Mus musculus Zfand5 – AN1-type zinc finger protein 5

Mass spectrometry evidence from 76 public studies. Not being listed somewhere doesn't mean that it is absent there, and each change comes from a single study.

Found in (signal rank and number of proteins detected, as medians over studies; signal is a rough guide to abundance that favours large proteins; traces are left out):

Hepa 1-6 cells	rank 1800 of 6100 (2 studies, 1300 to 2200)
osteoclasts	rank 1500 of 3400 (1 study)
late 2-cell embryo	rank 2300 of 5200 (2 studies, 1800 to 2700)
neural progenitor cells	rank 2500 of 6300 (1 study)
morula	rank 2200 of 4300 (2 studies, 2100 to 2200)
hepatoma cells	rank 3500 of 8600 (1 study)
pancreatic cancer cells	rank 3300 of 7100 (1 study)
late 1-cell embryo	rank 2900 of 5200 (2 studies, 2500 to 3200)
Th2 cells	rank 3400 of 7200 (1 study)
MII oocytes	rank 2900 of 5200 (2 studies, 2400 to 3400)
muscle stem cells	rank 3400 of 6900 (1 study)
pancreatic cancer organoids	rank 2900 of 5100 (1 study)
mast cells	rank 3400 of 6600 (1 study)
BV-2 cells	rank 3600 of 7100 (2 studies, 3300 to 3800)
embryonic fibroblasts	rank 4000 of 7900 (4 studies, 3100 to 4800)
cerebellum	rank 3800 of 6500 (2 studies, 3400 to 4200)
NIH-3T3 cells	rank 3700 of 5700 (1 study)
skeletal muscle	rank 3800 of 6100 (2 studies, 2300 to 5300)
glomerulus	rank 3900 of 6300 (1 study)
cortical neurons	rank 4400 of 7700 (2 studies, 4300 to 4600)
cerebral cortex	rank 4200 of 6800 (1 study)
E0771 cells	rank 4000 of 6000 (1 study)
IMG microglial cells	rank 4600 of 7700 (2 studies, 4400 to 4700)
somites	rank 4700 of 7500 (1 study)
cytotoxic T cells	rank 4500 of 6700 (2 studies, 4300 to 4600)
liver	rank 4500 of 6600 (1 study)
brain	rank 5100 of 8100 (4 studies, 2700 to 6200)
anterior presomitic mesoderm	rank 5000 of 7800 (1 study)
ML-1 cells	rank 4800 of 7000 (1 study)
embryo head	rank 5100 of 7400 (1 study)
kidney glomerulus	rank 5600 of 8800 (1 study)
ovary	rank 5400 of 7900 (1 study)
retina	rank 5300 of 7700 (1 study)
colon	rank 5700 of 8700 (2 studies, 4900 to 6500)
posterior presomitic mesoderm	rank 5400 of 7800 (1 study)
blood progenitor cells	rank 5700 of 8300 (1 study)
dorsal root ganglion	rank 6000 of 8800 (2 studies, 5300 to 6700)

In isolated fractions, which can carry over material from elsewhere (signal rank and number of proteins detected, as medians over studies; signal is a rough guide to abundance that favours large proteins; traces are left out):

RAW264.7 cells, phagosomes	rank 320 of 2800 (1 study)

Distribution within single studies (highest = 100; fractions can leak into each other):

4-cell embryo 100, late 2-cell embryo 93, 8-cell embryo 81, morula 73, down to blastocyst 27
BV-2 cells 100, cultured microglia 18

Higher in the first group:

primary B cells from mouse lymph nodes, activated in culture | LPS + IL-4 stimulation vs naive | quantified only in LPS + IL-4 (n=3)
primary B cells from mouse lymph nodes | activated vs naive | 4.8-fold (n=3)
CD19+ B cells sorted from lymph nodes of adult C57BL/6 mice | LPS and IL-4 (24 h) vs naive | 4-fold (n=3)
B cells purified from lymph nodes of adult C57BL/6 mice | anti-IgM (40 h) vs naive | 2-fold (n=3)
B cells purified from lymph nodes of adult C57BL/6 mice | anti-IgM + anti-CD40 (40 h) vs naive | 2.4-fold (n=3)
B cells purified from lymph nodes of adult C57BL/6 mice | anti-IgM + anti-CD40 + IL-4 (40 h) vs naive | 2.8-fold (n=3)
B cells purified from lymph nodes of adult C57BL/6 mice | anti-IgM + IL-4 (40 h) vs naive | 2.7-fold (n=3)
membrane fraction of bone marrow cells from INR leukemic mice co-cultured with bone marrow endothelial cells | Compound 27 Elovl1 inhibitor (7 days) vs vehicle | 1.6-fold (n=3)
bone marrow-derived macrophages differentiated in vitro with M-CSF from C57BL/6J mice | LPS plus dexamethasone vs LPS alone (24 h) | 1.7-fold (n=4)
mouse C3H10T1/2 cells | Acly shRNA knockdown vs control | 3.6-fold (n=3)
primary CD4+ T cells from mice transduced with a Foxk1 vector vs primary CD4+ T cells from mice transduced with an empty vector | FOXK1 overexpression vs empty vector, non-stimulated | 1.6-fold (n=4)
primary CD4+ T cells from mice transduced with an empty vector | CD3/CD28 activation for 24 h vs non-stimulated, empty vector | 2.7-fold (n=4)
primary CD4+ T cells from mice transduced with an empty vector | CD3/CD28 activation for 48 h vs non-stimulated, empty vector | 3.5-fold (n=4)
CD8+ T cells from wild-type mice | CD3/CD28 stimulation for 48 h vs not stimulated, Foxk1 knockout | 3.4-fold (n=4)
mouse embryonic stem cells (E14TG2a) differentiated towards epiblast-like cells | 24 h of epiblast-like cell induction vs untreated | 2.2-fold (n=4)
mouse embryonic stem cell-derived gastruloids | 48 h vs 0 h | quantified only in 48 h (n=3)
mouse embryonic stem cell-derived gastruloids | 72 h vs 0 h | quantified only in 72 h (n=3)
mouse oocytes and preimplantation embryos | late 2-cell embryo vs late 1-cell embryo | 1.6-fold (n=3)
mouse embryonic fibroblast (MEF) cells | osmotic stress (sucrose 450 mosm/L, 24 h) vs control medium, both mock transfected | 1.7-fold (n=5)
mouse embryonic fibroblast (MEF) cells | osmotic stress (sucrose 450 mosm/L, 24 h) vs control medium, both Bpgm knockdown | 1.5-fold (n=5)
MutuDC dendritic cell line from mouse | CpG vs mock | 1.9-fold (n=3)
oocytes isolated from mouse ovaries | postnatal day 5 vs day 2 | 5.6-fold (n=6)
mouse RAW264.7 macrophage cell line | IFN-γ and LPS (24 h) vs untreated | 3-fold (n=3, technical repeats)
RAW264.7-Dox-Cas9 mouse macrophage cells with Cas9 induced by doxycycline | Psmb7 knockout vs ROSA control knockout, untreated | 7-fold (n=3)
RAW264.7-Dox-Cas9 mouse macrophage cells with Cas9 induced by doxycycline | Psmb7 knockout vs ROSA control knockout, both stimulated with LPS | 7.4-fold (n=3)
in vitro-expanded IL-17-producing γδ T cells from mouse lymph nodes | IL-1β and IL-23 (psoriatic) vs IL-7 alone (homeostatic) | 3.3-fold (n=12)

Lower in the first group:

splenic follicular B cells from mice, sorted and activated in culture with anti-IgM and IL-4 for 24 h | Myc knockout vs control | 8.3-fold (n=3)
brain of C57BL/6J mice | 4 weeks vs 1 week of age | 2.1-fold (n=9)
primary cortical neurons cultured from E16.5 C57BL/6 mouse embryos | NMDA-induced chemical LTD vs untreated | 1.5-fold (n=4)
in vitro activated cytotoxic T lymphocytes from mouse, maintained in IL-2 | Usp30 knockout vs wild type, IL-2 maintained | 1.5-fold (n=4)
in vitro activated cytotoxic T lymphocytes from mouse, maintained in IL-2 | cycloheximide vs none, during 4.5 h anti-CD3 restimulation, Usp30 knockout | 4.4-fold (n=4)
cultured dorsal root ganglion explants of adult wild-type mice | oxaliplatin (50 uM, 48 h) vs vehicle | 1.6-fold (n=4)
cultured early preimplantation embryos of mice | cycloheximide (12 h) vs untreated (12 h) | 5.8-fold (n=2)
mouse embryonic fibroblasts with wild-type eIF2α (S/S) | 200 nM halofuginone (5 h) vs untreated, in eIF2α S/S cells | 3.5-fold (n=2)
mouse embryonic fibroblasts with non-phosphorylatable eIF2α (S51A, A/A) | 200 nM halofuginone (5 h) vs untreated, in eIF2α A/A cells | 3.1-fold (n=2)
mouse EPP2 pancreatic cancer cells with doxycycline-induced Cas9 | Elp3 knockout vs control, both DMSO | 1.5-fold (n=5)
mouse EPP2 pancreatic cancer cells with doxycycline-induced Cas9 | Ctu1 knockout vs control, both with 50 nM rapamycin | 2-fold (n=5)
mouse EPP2 pancreatic cancer cells with doxycycline-induced Cas9 | Elp3 knockout vs control, both with 50 nM rapamycin | 2.3-fold (n=5)
mouse EPP2 pancreatic cancer cells with doxycycline-induced Cas9 | 50 nM rapamycin (40 h) vs DMSO in Ctu1 knockout cells | 2-fold (n=5)
mouse EPP2 pancreatic cancer cells with doxycycline-induced Cas9 | 50 nM rapamycin (40 h) vs DMSO in Elp3 knockout cells | 2-fold (n=5)
oocytes isolated from mouse ovaries | postnatal day 15 vs day 10 | 1.6-fold (n=6)
primary hepatocytes isolated from liver of adult male C57BL/6NTac mice and 2D-cultured vs liver of adult male C57BL/6NTac mice | 24 h 2D culture of primary hepatocytes vs whole liver | 1.8-fold (n=8)
murine T cells | hypoxia vs normoxia, wild type | 2.2-fold (n=4)

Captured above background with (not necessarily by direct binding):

anti-HA pull-downs from immortalized mouse embryonic fibroblasts | LysoTag lysosome IP vs mock IP, VPS35 D620N | quantified only in D620N lysosome IP (n=6)

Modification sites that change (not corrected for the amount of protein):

S107 phosphorylation (O88878): ULK1/ULK2 double knockout mouse embryonic fibroblasts | human ULK1 re-expression vs vector control, both starved in HBSS | 21-fold higher (n=5)
S128 phosphorylation (O88878): cultured hippocampal neurons from mouse embryos (DIV21) | high KCl (56 mM, 5 min) vs low KCl (5.6 mM, 5 min) | 1.4-fold lower (n=4)
S48 phosphorylation (O88878): mouse 3T3-L1 adipocytes differentiated in culture | dexamethasone vs untreated, both insulin-stimulated | 1.8-fold higher (n=4)
S48 phosphorylation (O88878): mouse 3T3-L1 adipocytes differentiated in culture | dexamethasone vs untreated, both unstimulated | 2.1-fold higher (n=4)
S48 phosphorylation (O88878): mouse Ba/F3 cells expressing FLT3-ITD with the insertion in the juxtamembrane domain | quizartinib (24 h) vs untreated | 3-fold lower (n=4)
S48 phosphorylation (O88878): mouse NIH3T3 cell clones stably expressing human Erk1 | day 3 vs day 1 after plating, Erk1 R84H | 3.2-fold higher (n=3)
S48 phosphorylation (O88878): mouse NIH3T3 cell clones stably expressing human Erk1 | day 3 vs day 1 after plating, Erk1 R84S | 2.5-fold higher (n=3)
S48 phosphorylation (O88878): mouse NMuMG mammary epithelial cells stably expressing the indicated construct | Fgfr2 lacking exon 18 overexpression vs GFP | 1.8-fold higher (n=4)
S58 phosphorylation (O88878): mouse embryonic stem cells grown in SILAC medium | etoposide (0.5 µM, 4 h) vs untreated | 1.9-fold lower (n=2)
S63 phosphorylation (O88878): mouse 3T3-L1 adipocytes differentiated in culture | insulin (100 nM, 10 min) vs no insulin, in control cells | 2.4-fold higher (n=6)
T52 phosphorylation (O88878): mouse 3T3-L1 adipocytes differentiated in culture | insulin (100 nM, 10 min) vs no insulin, in MPQ-treated cells | 4.5-fold higher (n=4)